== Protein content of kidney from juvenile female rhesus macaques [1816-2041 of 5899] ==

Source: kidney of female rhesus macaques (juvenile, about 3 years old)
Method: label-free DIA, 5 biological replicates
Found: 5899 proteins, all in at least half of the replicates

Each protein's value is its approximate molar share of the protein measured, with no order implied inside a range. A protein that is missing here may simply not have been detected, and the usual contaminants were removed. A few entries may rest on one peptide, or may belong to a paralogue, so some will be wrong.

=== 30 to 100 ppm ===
Id	Protein id	Protein
A0A1D5Q3Z5	A0A1D5Q3Z5	
A0A1D5Q649	A0A1D5Q649	
A0A1D5QEY6	A0A1D5QEY6	
A0A1D5QTK4	A0A1D5QTK4	
A0A1D5R0P8	A0A1D5R0P8	
A0A1D5R7Q3	A0A1D5R7Q3	
A0A1D5RII2	A0A1D5RII2	
A0A1D5RKP9	A0A1D5RKP9	
AP3B1	H9G140	AP-3 complex subunit beta
ARF6	F6RLV0	ADP-ribosylation factor 6
ARL2	H9ESA6	ADP-ribosylation factor-like protein 2
CA12	F7DLJ4	Carbonic anhydrase
CAB39L	F6ZM32	Calcium binding protein 39 like
CAPG	G7NAI4	Macrophage-capping protein
COA4	F7E4U8	Coiled-coil-helix-coiled-coil-helix domain-containing protein 8
COPS6	F6YPF9	COP9 signalosome complex subunit 6
EGK_00637	G7MGC6	Phosphopantothenate--cysteine ligase
EGK_10871	G7NLM4	U1 small nuclear ribonucleoprotein 70 kDa
EGK_12122	G7MJW2	Biotinidase
ESYT2	A0A1D5QLN6	Extended synaptotagmin-2
F7CUI1	F7CUI1	
F7ERJ8	F7ERJ8	
F7ESV5	F7ESV5	
F7HSJ3	F7HSJ3	
FABP1	G7NAK6	Fatty acid-binding protein, liver
FKBP5	G7MRT5	peptidylprolyl isomerase
GPD2	A0A1D5RJ98	Glycerol-3-phosphate dehydrogenase
GPT	F6TEF9	Alanine aminotransferase 1
HOMER2	A0A1D5RL65	Homer scaffold protein 2
IARS	H9EVI5	Isoleucine--tRNA ligase, cytoplasmic
LAD1	A0A1D5QW47	Ladinin-1
LRRC59	F7HBZ3	Leucine-rich repeat-containing protein 59
MAMDC2	F7HRZ5	MAM domain-containing protein 2
OLFML3	F7FB04	Homeodomain interacting protein kinase 1
PDPR	F6RY22	Pyruvate dehydrogenase phosphatase regulatory subunit, mitochondrial
RAB4A	F7F8R4	Ras-related protein Rab-4
SLC13A2	A0A1D5Q6Z5	Solute carrier family 13 member 2
SLC22A18	A0A1D5QKM4	Solute carrier family 22 member 18
SRSF9	H9G185	Serine/arginine-rich splicing factor 9
SURF4	F6Z001	Surfeit locus protein 4
TMPO	F7HAV4	Thymopoietin
USO1	H9ERT9	General vesicular transport factor p115

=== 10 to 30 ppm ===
Id	Protein id	Description
A0A1D5Q3R0	A0A1D5Q3R0	
A0A1D5Q3W5	A0A1D5Q3W5	
A0A1D5Q473	A0A1D5Q473	
A0A1D5Q547	A0A1D5Q547	
A0A1D5Q699	A0A1D5Q699	
A0A1D5Q8Z6	A0A1D5Q8Z6	
A0A1D5Q901	A0A1D5Q901	
A0A1D5QCF9	A0A1D5QCF9	
A0A1D5QG31	A0A1D5QG31	
A0A1D5QKY0	A0A1D5QKY0	
A0A1D5QXF3	A0A1D5QXF3	
A0A1D5QY25	A0A1D5QY25	
A0A1D5QYT5	A0A1D5QYT5	
A0A1D5R894	A0A1D5R894	
A0A1D5R9T9	A0A1D5R9T9	
A0A1D5RFG9	A0A1D5RFG9	
A0A1D5RGD0	A0A1D5RGD0	
A0A1D5RGJ9	A0A1D5RGJ9	
A0A1D5RJA5	A0A1D5RJA5	
A1CF	F7EC06	APOBEC1 complementation factor
ACP2	F6TCU1	Lysosomal acid phosphatase
ADA	F7AJ20	Adenosine deaminase
ADSS2	F7HTL0	Adenylosuccinate synthetase isozyme 2
AFM	F7HAH7	Afamin
AGPAT1	F7HF22	1-acyl-sn-glycerol-3-phosphate acyltransferase
AIF1L	A0A1D5QC97	Allograft inflammatory factor 1 like
ATP6AP2	A0A1D5QQG2	Renin receptor
ATPAF2	H9YWY9	ATP synthase mitochondrial F1 complex assembly factor 2
BIN1	A0A1D5Q949	Bridging integrator 1
BRD4	F7FHI3	Bromodomain containing 4
C7	A0A1D5Q0A8	Complement component C7
C8H8orf82	F6XB79	Chromosome 8 C8orf82 homolog
CCDC93	A0A1D5Q7M7	Coiled-coil domain-containing protein 93
CDA	G7MHE0	Cytidine deaminase
CENPVL3	F7CUC3	Centromere protein V like 3
CFAP44	F6YHK3	Cilia- and flagella-associated protein 44
CHMP1B	H9EQ92	Charged multivesicular body protein 1b
CLUH	A0A1D5QEG3	Clustered mitochondria protein homolog
CMC1	A0A1D5R8Q1	COX assembly mitochondrial protein
CNN1	G7NL83	Calponin
COL4A4	F6XE65	Collagen type IV alpha 4 chain
COPS7A	F6X4K2	COP9 signalosome complex subunit 7a
CRIP1	F7DI11	Cysteine-rich protein 1
CTSS	F7B4I9	Cathepsin K
DENR	H9G148	Density-regulated protein
DHTKD1	H9F6N8	2-oxoadipate dehydrogenase complex component E1
DIS3	F6RAL3	Exosome complex exonuclease RRP44
EFTUD2	G7NIZ0	116 kDa U5 small nuclear ribonucleoprotein component
EGK_00378	G7MHN1	Serine/arginine-rich splicing factor 10
EGK_01803	G7MEY5	ADP-ribosylation factor-like protein 8A
EGK_02625	G7N2V5	Mitochondrial antiviral-signaling protein
EGK_04526	G7N8A5	PDZ GRASP-type domain-containing protein
EGK_06487	G7NDX2	Eukaryotic translation initiation factor 4 gamma 2
EGK_11058	G7NN76	NADP-retinol dehydrogenase
EGK_12150	G7MJY6	3-oxoacyl-[acyl-carrier-protein] synthase, mitochondrial
EGK_13124	G7NQA0	Mitochondrial inner membrane m-AAA protease component paraplegin
EGK_14023	G7MM33	Nicotinamide phosphoribosyltransferase
EGK_14738	G7MRL4	Complement factor B
EGK_15813	G7MT49	RUN domain-containing protein
EGK_18355	G7MYL5	Papilin
EGK_18537	G7MW50	Cholesterol 24-hydroxylase
EGK_19734	G7N264	Small ribosomal subunit protein bS16m
EGK_21416	G8F1R4	von Willebrand factor A domain-containing protein 1
EIF3D	A0A1D5Q459	Eukaryotic translation initiation factor 3 subunit D
EIF4G1	F7GJF3	Eukaryotic translation initiation factor 4 gamma 1
ELOC	G7MZK3	Elongin-C
EMC1	F7HK17	ER membrane protein complex subunit 1
EPN1	A0A1D5RGX9	Epsin 1
EWSR1	F7FHZ4	RNA-binding protein EWS
EXOC4	G7MME5	Exocyst complex component Sec8
F6PU89	F6PU89	
F6QAL8	F6QAL8	
F6S7L7	F6S7L7	
F6W1Y8	F6W1Y8	
F6W8T6	F6W8T6	
F6X4S5	F6X4S5	
F6XY31	F6XY31	
F7ALB7	F7ALB7	
F7AZF0	F7AZF0	
F7HGF6	F7HGF6	
F7HI62	F7HI62	Microtubule-associated proteins 1A/1B light chain 3B
F7HKB2	F7HKB2	
F7HQD3	F7HQD3	
F7HQM6	F7HQM6	
FAM98B	A0A1D5Q0V2	Family with sequence similarity 98 member B
FARSA	A0A1D5Q1V6	Phenylalanine--tRNA ligase alpha subunit
FDPS	F7FI27	Farnesyl pyrophosphate synthase
FGGY	H9EZY6	FGGY carbohydrate kinase domain-containing protein
FHIT	F6TCB7	Bis(5'-adenosyl)-triphosphatase
FKBP3	A0A1D5RJL3	peptidylprolyl isomerase
FOLR1	F7BP60	Folate receptor alpha
FXR1	F6W8C6	RNA-binding protein FXR1
G3BP1	F7GTP0	Ras GTPase-activating protein-binding protein 1
G6PD	F7HRU0	Glucose-6-phosphate 1-dehydrogenase
GARS1	H9FSS9	Glycine--tRNA ligase
GBE1	A0A1D5R8L3	1,4-alpha-glucan-branching enzyme
GFM2	G7MUR2	Ribosome-releasing factor 2, mitochondrial
GFPT1	F6TDC4	Glutamine--fructose-6-phosphate aminotransferase [isomerizing] 1
GLA	F7BGG3	Alpha-galactosidase
GLB1	A0A1D5QY12	Beta-galactosidase
GPC6	A0A1D5Q5G4	Glypican 6
GYG1	A0A1D5RA91	glycogenin glucosyltransferase
H1FX	H9YV41	Histone H1x
H9H2U1	H9H2U1	
HDAC1	H9F1C8	Histone deacetylase 1
HRAS	F7F5K9	small monomeric GTPase
ITIH4	A0A1D5QYD0	Inter-alpha-trypsin inhibitor heavy chain 4
JMJD7	H9FNB8	Bifunctional peptidase and (3S)-lysyl hydroxylase JMJD7
LACTB	F7EXQ6	Serine beta-lactamase-like protein LACTB, mitochondrial
LARS2	G7MIU9	leucine--tRNA ligase
LMCD1	G7MKT4	LIM and cysteine-rich domains protein 1
LOC711104	F7H3U6	RNA-binding protein Luc7-like
LOC714226	A0A1D5QBZ2	Uncharacterized protein
LRRC57	F7G5L7	Leucine-rich repeat-containing protein 57
LRSAM1	F6TTT5	E3 ubiquitin-protein ligase LRSAM1
LYPD8	F7HLJ9	LY6/PLAUR domain containing 8
MACROH2A2	F7GWS8	Core histone macro-H2A
MAIP1	G7N8L6	Matrix AAA peptidase interacting protein 1
MAP3K3	A0A1D5QJ66	mitogen-activated protein kinase kinase kinase
MAPT	F6R387	Microtubule-associated protein
MBL1	F7H263	Mannose-binding protein C
MCU	A0A1D5QDI3	Calcium uniporter protein
MIPEP	A0A1D5R1X3	Mitochondrial intermediate peptidase
MPC1	H9EW80	Mitochondrial pyruvate carrier
MPDU1	F6ZDI5	Mannose-P-dolichol utilization defect 1 protein
MRI1	G7NLY1	Methylthioribose-1-phosphate isomerase
MRPL15	G7MZC9	Large ribosomal subunit protein uL15m
MRPL23	I0FU14	Large ribosomal subunit protein uL23m
MRPL37	F7H0G3	Large ribosomal subunit protein mL37
MRPL49	F6ZWE1	Large ribosomal subunit protein mL49
MRPL53	G7NAE4	Large ribosomal subunit protein mL53
MT1G	H9FUP5	Metallothionein
MTPN	F7H568	Myotrophin
NARS2	G7NEF6	Asparaginyl-tRNA synthetase
NUDT4	H9EU90	diphosphoinositol-polyphosphate diphosphatase
OSTF1	F7D3T7	Osteoclast-stimulating factor 1
PAICS	F7GPV6	Bifunctional phosphoribosylaminoimidazole carboxylase/phosphoribosylaminoimidazole succinocarboxamide synthetase
PALLD	I0FQ44	Palladin
PAPLN	F6WT50	Papilin
PARP1	H9FQ77	Poly [ADP-ribose] polymerase
PDCD10	F6V3C0	Programmed cell death 10
PEX11B	G7MG27	Peroxisomal membrane protein 11B isoform 1
PLCG2	F7GH26	1-phosphatidylinositol 4,5-bisphosphate phosphodiesterase gamma
PLEKHA6	A0A1D5RDE6	Pleckstrin homology domain containing A6
PPP2R2A	A0A1D5Q7K8	Serine/threonine-protein phosphatase 2A 55 kDa regulatory subunit B
PRDX4	H9ER83	thioredoxin-dependent peroxiredoxin
PRKAR1A	F6WM87	cAMP-dependent protein kinase type I-alpha regulatory subunit
PRMT5	H9FNP7	Protein arginine N-methyltransferase 5
PRPF8	G7NHM1	Pre-mRNA-processing-splicing factor 8
PRPSAP2	G8F168	Phosphoribosyl pyrophosphate synthase-associated protein 2
PSMD7	F6TS39	26S proteasome non-ATPase regulatory subunit 7
PYCR2	F7GP60	Pyrroline-5-carboxylate reductase
RAB8A	F7AVY7	small monomeric GTPase
RBPMS	F6YR70	RNA binding protein, mRNA processing factor
RER1	F7ENZ6	Protein RER1
RPL13	F7ES75	60S ribosomal protein L13
RTCA	F7HIB0	RNA 3'-terminal phosphate cyclase
SDF2	G7NGK2	Stromal cell-derived factor 2
SELENOH	F7HSQ4	Selenoprotein H
SERPINF1	F6ZGR2	Serpin family F member 1
SKP1	F7H808	Serine/threonine-protein phosphatase
SLC12A3	A0A1D5QWD0	Solute carrier family 12 member 3
SLC26A2	F6TNJ1	Sulfate transporter
SLC9A3R2	H9F4U9	Na(+)/H(+) exchange regulatory cofactor NHE-RF2 isoform a
SRP14	A0A1D5RHB4	Signal recognition particle 14 kDa protein
SRSF6	H9FYE8	Serine and arginine rich splicing factor 6
STAT3	F7G8G5	Signal transducer and activator of transcription
STT3B	F6UAJ8	Dolichyl-diphosphooligosaccharide--protein glycosyltransferase subunit STT3B
SULT1C2	A0A1D5RFL7	Sulfotransferase
THRAP3	F7GNF6	Thyroid hormone receptor associated protein 3
TJP2	A0A1D5Q924	Tight junction protein 2
TM9SF4	F7CJR7	Transmembrane 9 superfamily member
TMCO1	H9YVU9	Calcium load-activated calcium channel
TMED9	F6WAB3	Transmembrane emp24 domain-containing protein 9
TMEM11	F6UDS1	Transmembrane protein 11
TMEM126A	F6W686	Transmembrane protein 126A
TMEM167A	F6UX17	Protein kish
TOMM5	F7F1V8	Mitochondrial import receptor subunit TOM5 homolog isoform 1
TSPAN9	A0A1D5R977	Tetraspanin-9
UCHL1	A0A1D5RBB0	Ubiquitin carboxyl-terminal hydrolase
UFM1	F6VE95	Ubiquitin-fold modifier 1
USH1C	F7HFQ8	Harmonin
VPS11	A0A1D5QXQ3	Vacuolar protein sorting-associated protein 11 homolog
VWA5A	F6VIM6	von Willebrand factor A domain-containing protein 5A